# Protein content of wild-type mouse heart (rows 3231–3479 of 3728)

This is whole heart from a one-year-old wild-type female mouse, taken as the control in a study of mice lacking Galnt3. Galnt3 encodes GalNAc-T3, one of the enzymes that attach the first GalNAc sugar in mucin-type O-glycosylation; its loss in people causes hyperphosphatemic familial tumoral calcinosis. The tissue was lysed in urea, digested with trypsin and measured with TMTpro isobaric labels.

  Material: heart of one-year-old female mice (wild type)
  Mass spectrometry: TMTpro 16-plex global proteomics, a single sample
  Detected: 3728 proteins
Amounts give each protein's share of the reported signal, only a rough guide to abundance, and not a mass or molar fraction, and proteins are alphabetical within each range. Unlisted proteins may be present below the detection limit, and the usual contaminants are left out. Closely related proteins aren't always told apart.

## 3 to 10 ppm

| symbol | description |
| --- | --- |
| A1bg | Alpha-1B-glycoprotein |
| Abca3 | Phospholipid-transporting ATPase ABCA3 |
| Abca7 | ATP-binding cassette sub-family A member 7 |
| Abcd2 | ATP-binding cassette sub-family D member 2 |
| Abhd17a | Alpha/beta hydrolase domain-containing protein 17A |
| Abhd6 | Monoacylglycerol lipase ABHD6 |
| Ablim3 | Actin-binding LIM protein 3 |
| Agap2 | Arf-GAP with GTPase, ANK repeat and PH domain-containing protein 2 |
| Ago1 | Protein argonaute-1 |
| Akap7 | A-kinase anchor protein 7 isoform gamma |
| Akt3 | RAC-gamma serine/threonine-protein kinase |
| Aldh16a1 | Aldehyde dehydrogenase family 16 member A1 |
| Amt | Aminomethyltransferase, mitochondrial |
| Anapc13 | Anaphase-promoting complex subunit 13 |
| Anapc4 | Anaphase-promoting complex subunit 4 |
| Ankmy2 | Ankyrin repeat and MYND domain-containing protein 2 |
| Ap3s1 | AP-3 complex subunit sigma-1 |
| Apaf1 | Apoptotic protease-activating factor 1 |
| Arap3 | Arf-GAP with Rho-GAP domain, ANK repeat and PH domain-containing protein 3 |
| Arhgap5 | Rho GTPase-activating protein 5 |
| Arid1a | AT-rich interactive domain-containing protein 1A |
| Arsb | Arylsulfatase B |
| Ascc2 | Activating signal cointegrator 1 complex subunit 2 |
| Atcay | Caytaxin |
| Ate1 | Arginyl-tRNA--protein transferase 1 |
| Atp11a | Phospholipid-transporting ATPase IH |
| Atp6ap2 | Renin receptor |
| Aup1 | Lipid droplet-regulating VLDL assembly factor AUP1 |
| Bcar1 | Breast cancer anti-estrogen resistance protein 1 |
| Bcas2 | Pre-mRNA-splicing factor SPF27 |
| Brox | BRO1 domain-containing protein BROX |
| Btbd8 | BTB/POZ domain-containing protein 8 |
| C1qc | Complement C1q subcomponent subunit C |
| Cacna1a | Voltage-dependent P/Q-type calcium channel subunit alpha-1A |
| Calml4 | Calmodulin-like protein 4 |
| Cars2 | Probable cysteine--tRNA ligase, mitochondrial |
| Ccdc43 | Coiled-coil domain-containing protein 43 |
| Ccny | Cyclin-Y |
| Cd2bp2 | CD2 antigen cytoplasmic tail-binding protein 2 |
| Cdc16 | Cell division cycle protein 16 homolog |
| Cdh11 | Cadherin-11 |
| Cers2 | Ceramide synthase 2 |
| Cfap20 | Cilia- and flagella-associated protein 20 |
| Cfd | Complement factor D |
| Cfdp1 | Craniofacial development protein 1 |
| Chid1 | Chitinase domain-containing protein 1 |
| Cldn3 | Claudin-3 |
| Clec16a | Protein CLEC16A |
| Clmn | Calmin |
| Clptm1 | Putative lipid scramblase CLPTM1 |
| Cog1 | Conserved oligomeric Golgi complex subunit 1 |
| Col5a2 | Collagen alpha-2(V) chain |
| Commd6 | COMM domain-containing protein 6 |
| Comtd1 | Catechol O-methyltransferase domain-containing protein 1 |
| Crocc | Rootletin |
| Csf1r | Macrophage colony-stimulating factor 1 receptor |
| Ctbs | Di-N-acetylchitobiase |
| Ctps2 | CTP synthase 2 |
| Ctse | Cathepsin E |
| Ctso | Cathepsin O |
| Ctu2 | Cytoplasmic tRNA 2-thiolation protein 2 |
| Cul4b | Cullin-4B |
| Cuta | Protein CutA |
| Cwc15 | Spliceosome-associated protein CWC15 homolog |
| Cwf19l1 | CWF19-like protein 1 |
| Dad1 | Dolichyl-diphosphooligosaccharide--protein glycosyltransferase subunit DAD1 |
| Dbr1 | Lariat debranching enzyme |
| Dcaf1 | DDB1- and CUL4-associated factor 1 |
| Dhx36 | ATP-dependent DNA/RNA helicase DHX36 |
| Dis3 | Exosome complex exonuclease RRP44 |
| Dmac2l | ATP synthase subunit s, mitochondrial |
| Dock8 | Dedicator of cytokinesis protein 8 |
| Dtd2 | D-aminoacyl-tRNA deacylase 2 |
| Ears2 | Nondiscriminating glutamyl-tRNA synthetase EARS2, mitochondrial |
| Efemp1 | EGF-containing fibulin-like extracellular matrix protein 1 |
| Efr3a | Protein EFR3 homolog A |
| Eif2b1 | Translation initiation factor eIF2B subunit alpha |
| Eml4 | Echinoderm microtubule-associated protein-like 4 |
| Epn3 | Epsin-3 |
| Ero1b | ERO1-like protein beta |
| Exd2 | Exonuclease 3'-5' domain-containing protein 2 |
| Exoc1 | Exocyst complex component 1 |
| Fars2 | Phenylalanine--tRNA ligase, mitochondrial |
| Fhip1b | FHF complex subunit HOOK-interacting protein 1B |
| Fkbp11 | Peptidyl-prolyl cis-trans isomerase FKBP11 |
| Fkbp9 | Peptidyl-prolyl cis-trans isomerase FKBP9 |
| Fntb | Protein farnesyltransferase subunit beta |
| Gba1 | Lysosomal acid glucosylceramidase |
| Ggps1 | Geranylgeranyl pyrophosphate synthase |
| Ghdc | GH3 domain-containing protein |
| Gipc1 | PDZ domain-containing protein GIPC1 |
| Gnl1 | Guanine nucleotide-binding protein-like 1 |
| Gosr2 | Golgi SNAP receptor complex member 2 |
| Gp5 | Platelet glycoprotein V |
| Gpld1 | Phosphatidylinositol-glycan-specific phospholipase D |
| Grb7 | Growth factor receptor-bound protein 7 |
| Gria4 | Glutamate receptor 4 |
| Grsf1 | G-rich sequence factor 1 |
| Heatr5b | HEAT repeat-containing protein 5B |
| Hexim1 | Protein HEXIM1 |
| Hp1bp3 | Heterochromatin protein 1-binding protein 3 |
| Hsd3b3 | 3 beta-hydroxysteroid dehydrogenase/Delta 5-->4-isomerase type 3 |
| Hsdl1 | Inactive hydroxysteroid dehydrogenase-like protein 1 |
| Hspbp1 | Hsp70-binding protein 1 |
| Ifih1 | Interferon-induced helicase C domain-containing protein 1 |
| Iqsec2 | IQ motif and SEC7 domain-containing protein 2 |
| Irgq | Immunity-related GTPase family Q protein |
| Itgb4 | Integrin beta-4 |
| Itih5 | Inter-alpha-trypsin inhibitor heavy chain H5 |
| Itsn2 | Intersectin-2 |
| Kdm3b | Lysine-specific demethylase 3B |
| L3hypdh | Trans-L-3-hydroxyproline dehydratase |
| Larp4b | La-related protein 4B |
| Llgl2 | LLGL scribble cell polarity complex component 2 |
| Lrrc4b | Leucine-rich repeat-containing protein 4B |
| Lrrc7 | Leucine-rich repeat-containing protein 7 |
| Lrrk2 | Leucine-rich repeat serine/threonine-protein kinase 2 |
| Lztfl1 | Leucine zipper transcription factor-like protein 1 |
| Man2b2 | Epididymis-specific alpha-mannosidase |
| Map3k5 | Mitogen-activated protein kinase kinase kinase 5 |
| Mcee | Methylmalonyl-CoA epimerase, mitochondrial |
| Mcm7 | DNA replication licensing factor MCM7 |
| Mcrip1 | Mapk-regulated corepressor-interacting protein 1 |
| Micu3 | Calcium uptake protein 3, mitochondrial |
| Mrpl40 | Large ribosomal subunit protein mL40 |
| Mrpl44 | Large ribosomal subunit protein mL44 |
| Mrps10 | Small ribosomal subunit protein uS10m |
| Mrps15 | Small ribosomal subunit protein uS15m |
| Mrps2 | Small ribosomal subunit protein uS2m |
| Mtm1 | Myotubularin |
| Mtmr3 | Phosphatidylinositol-3,5-bisphosphate 3-phosphatase MTMR3 |
| Mtss2 | Protein MTSS 2 |
| Mustn1 | Musculoskeletal embryonic nuclear protein 1 |
| Mycbp2 | E3 ubiquitin-protein ligase MYCBP2 |
| Myl6b | Myosin light chain 6B |
| Myo1g | Unconventional myosin-Ig |
| Naa10 | N-alpha-acetyltransferase 10 |
| Naa25 | N-alpha-acetyltransferase 25, NatB auxiliary subunit |
| Nap1l5 | Nucleosome assembly protein 1-like 5 |
| Ncoa5 | Nuclear receptor coactivator 5 |
| Nipbl | Nipped-B-like protein |
| Nsmf | NMDA receptor synaptonuclear signaling and neuronal migration factor |
| Nub1 | NEDD8 ultimate buster 1 |
| Nup58 | Nucleoporin p58/p45 |
| Ociad2 | OCIA domain-containing protein 2 |
| Pafah1b2 | Platelet-activating factor acetylhydrolase IB subunit alpha2 |
| Pals1 | Protein PALS1 |
| Pank2 | Pantothenate kinase 2, mitochondrial |
| Pars2 | Probable proline--tRNA ligase, mitochondrial |
| Pcnt | Pericentrin |
| Pdcl | Phosducin-like protein |
| Pdcl3 | Phosducin-like protein 3 |
| Pdzd8 | PDZ domain-containing protein 8 |
| Pik3c3 | Phosphatidylinositol 3-kinase catalytic subunit type 3 |
| Plcg2 | 1-phosphatidylinositol 4,5-bisphosphate phosphodiesterase gamma-2 |
| Plekhf2 | Pleckstrin homology domain-containing family F member 2 |
| Plxna1 | Plexin-A1 |
| Pmm1 | Phosphomannomutase 1 |
| Ppig | Peptidyl-prolyl cis-trans isomerase G |
| Ppp1r3f | Protein phosphatase 1 regulatory subunit 3F |
| Ppp2r1b | Serine/threonine-protein phosphatase 2A 65 kDa regulatory subunit A beta isoform |
| Prkar1b | cAMP-dependent protein kinase type I-beta regulatory subunit |
| Prr33 | Proline-rich protein 33 |
| Ptgfrn | Prostaglandin F2 receptor negative regulator |
| Ptpmt1 | Phosphatidylglycerophosphatase and protein-tyrosine phosphatase 1 |
| Ptpn12 | Tyrosine-protein phosphatase non-receptor type 12 |
| Ptpn9 | Tyrosine-protein phosphatase non-receptor type 9 |
| Pxmp2 | Peroxisomal membrane protein 2 |
| R3hcc1 | R3H and coiled-coil domain-containing protein 1 |
| Ranbp6 | Ran-binding protein 6 |
| Rbbp7 | Histone-binding protein RBBP7 |
| Rbm5 | RNA-binding protein 5 |
| Retn | Resistin |
| Rgs14 | Regulator of G-protein signaling 14 |
| Rgs6 | Regulator of G-protein signaling 6 |
| Rmc1 | Regulator of MON1-CCZ1 complex |
| Rps6ka5 | Ribosomal protein S6 kinase alpha-5 |
| S100a16 | Protein S100-A16 |
| Sarm1 | NAD(+) hydrolase SARM1 |
| Scyl1 | N-terminal kinase-like protein |
| Sephs1 | Selenide, water dikinase 1 |
| Sf3b4 | Splicing factor 3B subunit 4 |
| Sh2d4a | SH2 domain-containing protein 4A |
| Shoc2 | Leucine-rich repeat protein SHOC-2 |
| Sipa1 | Signal-induced proliferation-associated protein 1 |
| Sirt3 | NAD-dependent protein deacetylase sirtuin-3 |
| Slc22a1 | Solute carrier family 22 member 1 |
| Slc23a2 | Solute carrier family 23 member 2 |
| Slc6a6 | Sodium- and chloride-dependent taurine transporter |
| Slco1a6 | Solute carrier organic anion transporter family member 1A6 |
| Snf8 | Vacuolar-sorting protein SNF8 |
| Snrnp40 | U5 small nuclear ribonucleoprotein 40 kDa protein |
| Snrpf | Small nuclear ribonucleoprotein F |
| Spast | Spastin |
| Specc1l | Cytospin-A |
| Spg21 | Maspardin |
| Sphk2 | Sphingosine kinase 2 |
| Stk11 | Serine/threonine-protein kinase STK11 |
| Strn | Striatin |
| Strn3 | Striatin-3 |
| Stx3 | Syntaxin-3 |
| Stx6 | Syntaxin-6 |
| Synrg | Synergin gamma |
| Tap1 | Antigen peptide transporter 1 |
| Tbc1d1 | TBC1 domain family member 1 |
| Tbc1d13 | TBC1 domain family member 13 |
| Tecpr1 | Tectonin beta-propeller repeat-containing protein 1 |
| Thyn1 | Thymocyte nuclear protein 1 |
| Tmem214 | Transmembrane protein 214 |
| Tmem263 | Transmembrane protein 263 |
| Tmem43 | Transmembrane protein 43 |
| Tnpo3 | Transportin-3 |
| Tomm20 | Mitochondrial import receptor subunit TOM20 homolog |
| Top1 | DNA topoisomerase 1 |
| Tra2a | Transformer-2 protein homolog alpha |
| Trabd | TraB domain-containing protein |
| Tradd | Tumor necrosis factor receptor type 1-associated DEATH domain protein |
| Tram1 | Translocating chain-associated membrane protein 1 |
| Triobp | TRIO and F-actin-binding protein |
| Trmt10c | tRNA methyltransferase 10 homolog C |
| Trpv4 | Transient receptor potential cation channel subfamily V member 4 |
| Tspan9 | Tetraspanin-9 |
| Tsr2 | Pre-rRNA-processing protein TSR2 homolog |
| Ttc1 | Tetratricopeptide repeat protein 1 |
| Ttc39b | Tetratricopeptide repeat protein 39B |
| Tubg1 | Tubulin gamma-1 chain |
| Txnl4a | Thioredoxin-like protein 4A |
| Ube2g1 | Ubiquitin-conjugating enzyme E2 G1 |
| Ube4b | Ubiquitin conjugation factor E4 B |
| Ubl5 | Ubiquitin-like protein 5 |
| Ubr3 | E3 ubiquitin-protein ligase UBR3 |
| Ubr5 | E3 ubiquitin-protein ligase UBR5 |
| Ubxn4 | UBX domain-containing protein 4 |
| Uck1 | Uridine-cytidine kinase 1 |
| Ufsp2 | Ufm1-specific protease 2 |
| Unc93b1 | Protein unc-93 homolog B1 |
| Upb1 | Beta-ureidopropionase |
| Vma22 | Vacuolar ATPase assembly protein VMA22 |
| Vps33b | Vacuolar protein sorting-associated protein 33B |
| Vps35l | VPS35 endosomal protein-sorting factor-like |
| Vsir | V-type immunoglobulin domain-containing suppressor of T-cell activation |
| Washc5 | WASH complex subunit 5 |
| Wdr11 | WD repeat-containing protein 11 |
| Wdr75 | WD repeat-containing protein 75 |
| Zdhhc5 | Palmitoyltransferase ZDHHC5 |
| Zer1 | Protein zer-1 homolog |
| Zfr | Zinc finger RNA-binding protein |
| Zfyve1 | Zinc finger FYVE domain-containing protein 1 |
| Zmat2 | Zinc finger matrin-type protein 2 |